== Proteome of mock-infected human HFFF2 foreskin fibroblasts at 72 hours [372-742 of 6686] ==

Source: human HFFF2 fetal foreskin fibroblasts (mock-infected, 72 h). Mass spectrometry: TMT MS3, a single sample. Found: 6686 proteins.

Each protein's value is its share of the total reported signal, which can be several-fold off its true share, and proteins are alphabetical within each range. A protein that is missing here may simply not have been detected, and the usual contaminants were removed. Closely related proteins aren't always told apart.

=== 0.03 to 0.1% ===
ABCE1, ATP-binding cassette sub-family E member 1 [P61221]
ABCF1, ATP-binding cassette sub-family F member 1 [Q8NE71]
ACACA, Acetyl-CoA carboxylase 1 [Q13085]
ACADVL, Very long-chain specific acyl-CoA dehydrogenase, mitochondrial [P49748]
ACIN1, Apoptotic chromatin condensation inducer in the nucleus [Q9UKV3]
ACO2, Aconitate hydratase, mitochondrial [Q99798]
ACTR2, Actin-related protein 2 [P61160]
ADAR, Double-stranded RNA-specific adenosine deaminase [P55265]
AKAP9, A-kinase anchor protein 9 [Q99996]
AKR1A1, Aldo-keto reductase family 1 member A1 [P14550]
ALDH18A1, Delta-1-pyrroline-5-carboxylate synthase [P54886]
ALDH2, Aldehyde dehydrogenase, mitochondrial [P05091]
ALDH7A1, Alpha-aminoadipic semialdehyde dehydrogenase [P49419]
ALDH9A1, 4-trimethylaminobutyraldehyde dehydrogenase [P49189]
AMPD2, AMP deaminase 2 [Q01433]
ANXA11, Annexin A11 [P50995]
ANXA4, Annexin A4 [P09525]
AP2A1, AP-2 complex subunit alpha-1 [O95782]
AP2A2, AP-2 complex subunit alpha-2 [O94973]
AP2M1, AP-2 complex subunit mu [Q96CW1]
AP3D1, AP-3 complex subunit delta-1 [O14617]
APPL2, DCC-interacting protein 13-beta [Q8NEU8]
ARF4, ADP-ribosylation factor 4 [P18085]
ARHGAP1, Rho GTPase-activating protein 1 [Q07960]
ARPC1B, Actin-related protein 2/3 complex subunit 1B [O15143]
ARPC2, Actin-related protein 2/3 complex subunit 2 [O15144]
ARPC3, Actin-related protein 2/3 complex subunit 3 [O15145]
ARPC5, Actin-related protein 2/3 complex subunit 5 [O15511]
ASNS, Asparagine synthetase [glutamine-hydrolyzing] [P08243]
ASS1, Argininosuccinate synthase [P00966]
ATAD3B, ATPase family AAA domain-containing protein 3B [Q5T9A4]
ATIC, Bifunctional purine biosynthesis protein ATIC [P31939]
ATL3, Atlastin-3 [Q6DD88]
ATP5F1B, ATP synthase F(1) complex subunit beta, mitochondrial [P06576]
ATP5F1C, ATP synthase F(1) complex subunit gamma, mitochondrial [P36542]
B2R5P6, cDNA, FLJ92557, highly similar to Homo sapiens thioredoxin reductase 1 (TXNRD1), mRNA
BCAP31, B-cell receptor-associated protein 31 [P51572]
C1orf198, Uncharacterized protein C1orf198 [Q9H425]
CAD, Multifunctional protein CAD [P27708]
CAPN1, Calpain-1 catalytic subunit [P07384]
CAPNS1, Calpain small subunit 1 [P04632]
CARS1, Cysteine--tRNA ligase, cytoplasmic [P49589]
CAT, Catalase [P04040]
CCAR2, Cell cycle and apoptosis regulator protein 2 [Q8N163]
CCT6A, T-complex protein 1 subunit zeta [P40227]
CD109, CD109 antigen [Q6YHK3]
CD248, Endosialin [Q9HCU0]
CDC42BPA, Serine/threonine-protein kinase MRCK alpha [Q5VT25]
CDC42BPB, Serine/threonine-protein kinase MRCK beta [Q9Y5S2]
CDH13, Cadherin-13 [P55290]
CEMIP, Cell migration-inducing and hyaluronan-binding protein [Q8WUJ3]
CLIC1, Chloride intracellular channel protein 1 [O00299]
CLTCL1, Clathrin heavy chain 2 [P53675]
CNOT1, CCR4-NOT transcription complex subunit 1 [A5YKK6]
COL14A1, Collagen alpha-1(XIV) chain [Q05707]
COLGALT1, Procollagen galactosyltransferase 1 [Q8NBJ5]
CPNE1, Copine-1 [Q99829]
CRMP1, Dihydropyrimidinase-related protein 1 [Q14194]
CS, Citrate synthase, mitochondrial [O75390]
CSDE1, Cold shock domain-containing protein E1 [O75534]
CSE1L, Exportin-2 [P55060]
CTPS1, CTP synthase 1 [P17812]
CTSA, Lysosomal protective protein [P10619]
CTSD, Cathepsin D [P07339]
CUL4A, Cullin-4A [Q13619]
CYFIP1, Cytoplasmic FMR1-interacting protein 1 [Q7L576]
DAB2, Disabled homolog 2 [P98082]
DBNL, Drebrin-like protein [Q9UJU6]
DCTN1, Dynactin subunit 1 [Q14203]
DDX17, Probable ATP-dependent RNA helicase DDX17 [Q92841]
DDX19A, ATP-dependent RNA helicase DDX19A [Q9NUU7]
DDX46, Probable ATP-dependent RNA helicase DDX46 [Q7L014]
DDX5, Probable ATP-dependent RNA helicase DDX5 [P17844]
DECR1, 2,4-dienoyl-CoA reductase [(3E)-enoyl-CoA-producing], mitochondrial [Q16698]
DHX15, ATP-dependent RNA helicase DHX15 [O43143]
DHX29, ATP-dependent RNA helicase DHX29 [Q7Z478]
DLD, Dihydrolipoyl dehydrogenase, mitochondrial [P09622]
DNAJC13, DnaJ homolog subfamily C member 13 [O75165]
DNM1L, Dynamin-1-like protein [O00429]
DNM2, Dynamin-2 [P50570]
DOCK7, Dedicator of cytokinesis protein 7 [Q96N67]
EEF1D, Elongation factor 1-delta [P29692]
EHBP1, EH domain-binding protein 1 [Q8NDI1]
EIF2AK4, eIF-2-alpha kinase GCN2 [Q9P2K8]
EIF2S1, Eukaryotic translation initiation factor 2 subunit 1 [P05198]
EIF2S3, Eukaryotic translation initiation factor 2 subunit 3 [P41091]
EIF3B, Eukaryotic translation initiation factor 3 subunit B [P55884]
EIF3C, Eukaryotic translation initiation factor 3 subunit C [Q99613]
EIF3L, Eukaryotic translation initiation factor 3 subunit L [Q9Y262]
EIF4B, Eukaryotic translation initiation factor 4B [P23588]
EIF4G3, Eukaryotic translation initiation factor 4 gamma 3 [O43432]
ENAH, Protein enabled homolog [Q8N8S7]
EPPK1, Epiplakin [P58107]
ERC1, ELKS/Rab6-interacting/CAST family member 1 [Q8IUD2]
ERP44, Endoplasmic reticulum resident protein 44 [Q9BS26]
ESD, S-formylglutathione hydrolase [P10768]
ESYT1, Extended synaptotagmin-1 [Q9BSJ8]
ETFA, Electron transfer flavoprotein subunit alpha, mitochondrial [P13804]
ETFB, Electron transfer flavoprotein subunit beta [P38117]
FAM114A1, Protein NOXP20 [Q8IWE2]
FARP1, FERM, ARHGEF and pleckstrin domain-containing protein 1 [Q9Y4F1]
FARSB, Phenylalanine--tRNA ligase beta subunit [Q9NSD9]
FBLIM1, Filamin-binding LIM protein 1 [Q8WUP2]
FBLN2, Fibulin-2 [P98095]
FBN2, Fibrillin-2 [P35556]
FKBP4, Peptidyl-prolyl cis-trans isomerase FKBP4 [Q02790]
FLOT2, Flotillin-2 [Q14254]
FYCO1, FYVE and coiled-coil domain-containing protein 1 [Q9BQS8]
G3BP1, Ras GTPase-activating protein-binding protein 1 [Q13283]
GALNT2, Polypeptide N-acetylgalactosaminyltransferase 2 [Q10471]
GART, Trifunctional purine biosynthetic protein adenosine-3 [P22102]
GBP1, Guanylate-binding protein 1 [P32455]
GJA1, Gap junction alpha-1 protein [P17302]
GNB1, Guanine nucleotide-binding protein G(I)/G(S)/G(T) subunit beta-1 [P62873]
GOPC, Golgi-associated PDZ and coiled-coil motif-containing protein [Q9HD26]
GOT2, Aspartate aminotransferase, mitochondrial [P00505]
GSPT1, Eukaryotic peptide chain release factor GTP-binding subunit ERF3A [P15170]
GSTO1, Glutathione S-transferase omega-1 [P78417]
GSTP1, Glutathione S-transferase P [P09211]
GTF2I, General transcription factor II-I [P78347]
H1-4, Histone H1.4 [P10412]
H2AC4, Histone H2A type 1-B/E [P04908]
HEXB, Beta-hexosaminidase subunit beta [P07686]
HNRNPC, Heterogeneous nuclear ribonucleoproteins C1/C2 [P07910]
HNRNPD, Heterogeneous nuclear ribonucleoprotein D0 [Q14103]
HNRNPDL, Heterogeneous nuclear ribonucleoprotein D-like [O14979]
HP1BP3, Heterochromatin protein 1-binding protein 3 [Q5SSJ5]
HSD17B4, Peroxisomal multifunctional enzyme type 2 [P51659]
HSPA2, Heat shock-related 70 kDa protein 2 [P54652]
HSPH1, Heat shock protein 105 kDa [Q92598]
IARS2, Isoleucine--tRNA ligase, mitochondrial [Q9NSE4]
IDH2, Isocitrate dehydrogenase [NADP], mitochondrial [P48735]
IFI16, Gamma-interferon-inducible protein 16 [Q16666]
IGF2BP1, Insulin-like growth factor 2 mRNA-binding protein 1 [Q9NZI8]
IGF2R, Cation-independent mannose-6-phosphate receptor [P11717]
IMPDH2, Inosine-5'-monophosphate dehydrogenase 2 [P12268]
INF2, Inverted formin-2 [Q27J81]
ITGA1, Integrin alpha-1 [P56199]
ITGA11, Integrin alpha-11 [Q9UKX5]
KARS1, Lysine--tRNA ligase [Q15046]
LGALS3, Galectin-3 [P17931]
LIMS1, LIM and senescent cell antigen-like-containing domain protein 1 [P48059]
LMCD1, LIM and cysteine-rich domains protein 1 [Q9NZU5]
LPP, Lipoma-preferred partner [Q93052]
LRPAP1, Alpha-2-macroglobulin receptor-associated protein [P30533]
LRRC47, Leucine-rich repeat-containing protein 47 [Q8N1G4]
LRRC59, Leucine-rich repeat-containing protein 59 [Q96AG4]
LRRFIP1, Leucine-rich repeat flightless-interacting protein 1 [Q32MZ4]
LTA4H, Leukotriene A-4 hydrolase [P09960]
LTBP1, Latent-transforming growth factor beta-binding protein 1 [Q14766]
MAP2K2, Dual specificity mitogen-activated protein kinase kinase 2 [P36507]
MAPK1, Mitogen-activated protein kinase 1 [P28482]
MARS1, Methionine--tRNA ligase, cytoplasmic [P56192]
MFGE8, Lactadherin [Q08431]
MIA3, Transport and Golgi organization protein 1 homolog [Q5JRA6]
MPRIP, Myosin phosphatase Rho-interacting protein [Q6WCQ1]
MRC2, C-type mannose receptor 2 [Q9UBG0]
MYL6B, Myosin light chain 6B [P14649]
MYO18A, Unconventional myosin-XVIIIa [Q92614]
MYO5A, Unconventional myosin-Va [Q9Y4I1]
MYO9B, Unconventional myosin-IXb [Q13459]
NAA15, N-alpha-acetyltransferase 15, NatA auxiliary subunit [Q9BXJ9]
NARS1, Asparagine--tRNA ligase, cytoplasmic [O43776]
NCKAP1, Nck-associated protein 1 [Q9Y2A7]
NDUFS1, NADH-ubiquinone oxidoreductase 75 kDa subunit, mitochondrial [P28331]
NIBAN1, Protein Niban 1 [Q9BZQ8]
NIBAN2, Protein Niban 2 [Q96TA1]
NID2, Nidogen-2 [Q14112]
NME2, Nucleoside diphosphate kinase B [P22392]
NNMT, Nicotinamide N-methyltransferase [P40261]
NUCB2, Nucleobindin-2 [P80303]
NUDC, Nuclear migration protein nudC [Q9Y266]
OLA1, Obg-like ATPase 1 [Q9NTK5]
OPTN, Optineurin [Q96CV9]
P3H1, Prolyl 3-hydroxylase 1 [Q32P28]
PA2G4, Proliferation-associated protein 2G4 [Q9UQ80]
PABPC1, Polyadenylate-binding protein 1 [P11940]
PAFAH1B1, Platelet-activating factor acetylhydrolase IB subunit beta [P43034]
PALM2AKAP2, PALM2-AKAP2 fusion protein [Q9Y2D5]
PAPSS2, Bifunctional 3'-phosphoadenosine 5'-phosphosulfate synthase 2 [O95340]
PARP1, Poly [ADP-ribose] polymerase 1 [P09874]
PARP4, Protein mono-ADP-ribosyltransferase PARP4 [Q9UKK3]
PARVA, Alpha-parvin [Q9NVD7]
PCK2, Phosphoenolpyruvate carboxykinase [GTP], mitochondrial [Q16822]
PCYOX1, Prenylcysteine oxidase 1 [Q9UHG3]
PDAP1, 28 kDa heat- and acid-stable phosphoprotein [Q13442]
PDHB, Pyruvate dehydrogenase E1 component subunit beta, mitochondrial [P11177]
PDIA6, Protein disulfide-isomerase A6 [Q15084]
PDLIM4, PDZ and LIM domain protein 4 [P50479]
PEBP1, Phosphatidylethanolamine-binding protein 1 [P30086]
PFKM, ATP-dependent 6-phosphofructokinase, muscle type [P08237]
PFN2, Profilin-2 [P35080]
PGAM1, Phosphoglycerate mutase 1 [P18669]
PGM1, Phosphoglucomutase-1 [P36871]
PGM3, Phosphoacetylglucosamine mutase [O95394]
PHB2, Prohibitin-2 [Q99623]
PHGDH, D-3-phosphoglycerate dehydrogenase [O43175]
PLBD2, Putative phospholipase B-like 2 [Q8NHP8]
PLOD2, Procollagen-lysine,2-oxoglutarate 5-dioxygenase 2 [O00469]
PLXNB2, Plexin-B2 [O15031]
POLR2A, DNA-directed RNA polymerase II subunit RPB1 [P24928]
PPA1, Inorganic pyrophosphatase [Q15181]
PPP1R18, Phostensin [Q6NYC8]
PPP2R1A, Serine/threonine-protein phosphatase 2A 65 kDa regulatory subunit A alpha isoform [P30153]
PRDX2, Peroxiredoxin-2 [P32119]
PRDX5, Peroxiredoxin-5, mitochondrial [P30044]
PREP, Prolyl endopeptidase [P48147]
PRKAR1A, cAMP-dependent protein kinase type I-alpha regulatory subunit [P10644]
PRKCA, Protein kinase C alpha type [P17252]
PRMT1, Protein arginine N-methyltransferase 1 [Q99873]
PRRC2C, Protein PRRC2C [Q9Y520]
PSAP, Prosaposin [P07602]
PSMA1, Proteasome subunit alpha type-1 [P25786]
PSMA4, Proteasome subunit alpha type-4 [P25789]
PSMA5, Proteasome subunit alpha type-5 [P28066]
PSMC1, 26S proteasome regulatory subunit 4 [P62191]
PSMC2, 26S proteasome regulatory subunit 7 [P35998]
PSMC4, 26S proteasome regulatory subunit 6B [P43686]
PSMC5, 26S proteasome regulatory subunit 8 [P62195]
PSMC6, 26S proteasome regulatory subunit 10B [P62333]
PSMD11, 26S proteasome non-ATPase regulatory subunit 11 [O00231]
PSMD12, 26S proteasome non-ATPase regulatory subunit 12 [O00232]
PTPN23, Tyrosine-protein phosphatase non-receptor type 23 [Q9H3S7]
PXDN, Peroxidasin homolog [Q92626]
PYCR1, Pyrroline-5-carboxylate reductase 1, mitochondrial [P32322]
QARS1, Glutamine--tRNA ligase [P47897]
RACK1, Small ribosomal subunit protein RACK1 [P63244]
RAD50, DNA repair protein RAD50 [Q92878]
RAP1B, Ras-related protein Rap-1b [P61224]
RAP1GDS1, Rap1 GTPase-GDP dissociation stimulator 1 [P52306]
RCN1, Reticulocalbin-1 [Q15293]
RCN2, Reticulocalbin-2 [Q14257]
RECK, Reversion-inducing cysteine-rich protein with Kazal motifs [O95980]
RECQL, ATP-dependent DNA helicase Q1 [P46063]
REXO2, Oligoribonuclease, mitochondrial [Q9Y3B8]
RFTN1, Raftlin [Q14699]
RGPD8, RANBP2-like and GRIP domain-containing protein 8 [O14715]
RHOC, Rho-related GTP-binding protein RhoC [P08134]
RNF213, E3 ubiquitin-protein ligase RNF213 [Q63HN8]
RO60, RNA-binding protein RO60 [P10155]
ROCK1, Rho-associated protein kinase 1 [Q13464]
RPL10, Large ribosomal subunit protein uL16 [P27635]
RPL10A, Large ribosomal subunit protein uL1 [P62906]
RPL13, Large ribosomal subunit protein eL13 [P26373]
RPL13A, Large ribosomal subunit protein uL13 [P40429]
RPL14, Large ribosomal subunit protein eL14 [P50914]
RPL18A, Large ribosomal subunit protein eL20 [Q02543]
RPL21, Large ribosomal subunit protein eL21 [P46778]
RPL23, Large ribosomal subunit protein uL14 [P62829]
RPL23A, Large ribosomal subunit protein uL23 [P62750]
RPL24, Large ribosomal subunit protein eL24 [P83731]
RPL27, Large ribosomal subunit protein eL27 [P61353]
RPL29, Large ribosomal subunit protein eL29 [P47914]
RPL31, Large ribosomal subunit protein eL31 [P62899]
RPL32, Large ribosomal subunit protein eL32 [P62910]
RPL34, Large ribosomal subunit protein eL34 [P49207]
RPL35A, Large ribosomal subunit protein eL33 [P18077]
RPL7, Large ribosomal subunit protein uL30 [P18124]
RPL8, Large ribosomal subunit protein uL2 [P62917]
RPL9, Large ribosomal subunit protein uL6 [P32969]
RPLP0, Large ribosomal subunit protein uL10 [P05388]
RPN2, Dolichyl-diphosphooligosaccharide--protein glycosyltransferase subunit 2 [P04844]
RPS11, Small ribosomal subunit protein uS17 [P62280]
RPS12, Small ribosomal subunit protein eS12 [P25398]
RPS13, Small ribosomal subunit protein uS15 [P62277]
RPS18, Small ribosomal subunit protein uS13 [P62269]
RPS19, Small ribosomal subunit protein eS19 [P39019]
RPS4X, Small ribosomal subunit protein eS4, X isoform [P62701]
RPS6, Small ribosomal subunit protein eS6 [P62753]
RPS8, Small ribosomal subunit protein eS8 [P62241]
RPS9, Small ribosomal subunit protein uS4 [P46781]
RTRAF, RNA transcription, translation and transport factor protein [Q9Y224]
RUVBL1, RuvB-like 1 [Q9Y265]
RUVBL2, RuvB-like 2 [Q9Y230]
S100A10, Protein S100-A10 [P60903]
SACS, Sacsin [Q9NZJ4]
SARS1, Serine--tRNA ligase, cytoplasmic [P49591]
SBDS, Ribosome maturation protein SBDS [Q9Y3A5]
SEC23IP, SEC23-interacting protein [Q9Y6Y8]
SEC24C, Protein transport protein Sec24C [P53992]
SERBP1, SERPINE1 mRNA-binding protein 1 [Q8NC51]
SF3A1, Splicing factor 3A subunit 1 [Q15459]
SF3B2, Splicing factor 3B subunit 2 [Q13435]
SHMT2, Serine hydroxymethyltransferase, mitochondrial [P34897]
SLC25A24, Mitochondrial adenyl nucleotide antiporter SLC25A24 [Q6NUK1]
SLC25A3, Solute carrier family 25 member 3 [Q00325]
SLC25A5, ADP/ATP translocase 2 [P05141]
SLK, STE20-like serine/threonine-protein kinase [Q9H2G2]
SMC1A, Structural maintenance of chromosomes protein 1A [Q14683]
SMC3, Structural maintenance of chromosomes protein 3 [Q9UQE7]
SMCHD1, Structural maintenance of chromosomes flexible hinge domain-containing protein 1 [A6NHR9]
SNX6, Sorting nexin-6 [Q9UNH7]
SPARC, SPARC [P09486]
SPECC1L, Cytospin-A [Q69YQ0]
SRP68, Signal recognition particle subunit SRP68 [Q9UHB9]
SRP72, Signal recognition particle subunit SRP72 [O76094]
SSB, Lupus La protein [P05455]
ST13, Hsc70-interacting protein [P50502]
STAT1, Signal transducer and activator of transcription 1-alpha/beta [P42224]
STK10, Serine/threonine-protein kinase 10 [O94804]
STMN1, Stathmin [P16949]
SUPT16H, FACT complex subunit SPT16 [Q9Y5B9]
SWAP70, Switch-associated protein 70 [Q9UH65]
SYNCRIP, Heterogeneous nuclear ribonucleoprotein Q [O60506]
SYNPO2, Synaptopodin-2 [Q9UMS6]
TCP1, T-complex protein 1 subunit alpha [P17987]
TFRC, Transferrin receptor protein 1 [P02786]
TGFB1I1, Transforming growth factor beta-1-induced transcript 1 protein [O43294]
TGFBI, Transforming growth factor-beta-induced protein ig-h3 [Q15582]
THOP1, Thimet oligopeptidase [P52888]
THRAP3, Thyroid hormone receptor-associated protein 3 [Q9Y2W1]
TJP1, Tight junction protein 1 [Q07157]
TMOD3, Tropomodulin-3 [Q9NYL9]
TNPO1, Transportin-1 [Q92973]
TNS3, Tensin-3 [Q68CZ2]
TOP2B, DNA topoisomerase 2-beta [Q02880]
TPM4, Tropomyosin alpha-4 chain [P67936]
TPP2, Tripeptidyl-peptidase 2 [P29144]
TRIM25, E3 ubiquitin/ISG15 ligase TRIM25 [Q14258]
TRIP11, Thyroid receptor-interacting protein 11 [Q15643]
TUBB2A, Tubulin beta-2A chain [Q13885]
TUBB3, Tubulin beta-3 chain [Q13509]
TUFM, Elongation factor Tu, mitochondrial [P49411]
TWF1, Twinfilin-1 [Q12792]
TXNDC5, Thioredoxin domain-containing protein 5 [Q8NBS9]
UBE2N, Ubiquitin-conjugating enzyme E2 N [P61088]
UFL1, E3 UFM1-protein ligase 1 [O94874]
UPF1, Regulator of nonsense transcripts 1 [Q92900]
USO1, General vesicular transport factor p115 [O60763]
USP14, Ubiquitin carboxyl-terminal hydrolase 14 [P54578]
USP5, Ubiquitin carboxyl-terminal hydrolase 5 [P45974]
USP7, Ubiquitin carboxyl-terminal hydrolase 7 [Q93009]
VASP, Vasodilator-stimulated phosphoprotein [P50552]
VDAC2, Non-selective voltage-gated ion channel VDAC2 [P45880]
VPS35, Vacuolar protein sorting-associated protein 35 [Q96QK1]
WASHC2A, WASH complex subunit 2A [Q641Q2]
XPO1, Exportin-1 [O14980]

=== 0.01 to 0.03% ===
ACSL3, Fatty acid CoA ligase Acsl3 [O95573]
ALCAM, CD166 antigen [Q13740]
CAP2, Adenylyl cyclase-associated protein 2 [P40123]
CAPRIN1, Caprin-1 [Q14444]
DCTN2, Dynactin subunit 2 [Q13561]
ETF1, Eukaryotic peptide chain release factor subunit 1 [P62495]
FUBP1, Far upstream element-binding protein 1 [Q96AE4]
GLOD4, Glyoxalase domain-containing protein 4 [Q9HC38]
GLS, Glutaminase kidney isoform, mitochondrial [O94925]
HEXA, Beta-hexosaminidase subunit alpha [P06865]
HNRNPUL1, Heterogeneous nuclear ribonucleoprotein U-like protein 1 [Q9BUJ2]
LONP1, Lon protease homolog, mitochondrial [P36776]
LUZP1, Leucine zipper protein 1 [Q86V48]
MAGED2, Melanoma-associated antigen D2 [Q9UNF1]
NOP56, Nucleolar protein 56 [O00567]
PDCD11, Protein RRP5 homolog [Q14690]
PSMA6, Proteasome subunit alpha type-6 [P60900]
PSMA7, Proteasome subunit alpha type-7 [O14818]
RAN, GTP-binding nuclear protein Ran [P62826]
RBMX, RNA-binding motif protein, X chromosome [P38159]
RPL15, Large ribosomal subunit protein eL15 [P61313]
RPL30, Large ribosomal subunit protein eL30 [P62888]
RSU1, Ras suppressor protein 1 [Q15404]
S100A11, Protein S100-A11 [P31949]
SART3, Spliceosome associated factor 3, U4/U6 recycling protein [Q15020]
SH3BGRL3, SH3 domain-binding glutamic acid-rich-like protein 3 [Q9H299]
SRP54, Signal recognition particle subunit SRP54 [P61011]
SRPRA, Signal recognition particle receptor subunit alpha [P08240]
SULF1, Extracellular sulfatase Sulf-1 [Q8IWU6]
TMX3, Protein disulfide-isomerase TMX3 [Q96JJ7]
TNS1, Tensin-1 [Q9HBL0]
TPT1, Translationally-controlled tumor protein [P13693]
TXLNA, Alpha-taxilin [P40222]
USP9X, Ubiquitin carboxyl-terminal hydrolase 9X [Q93008]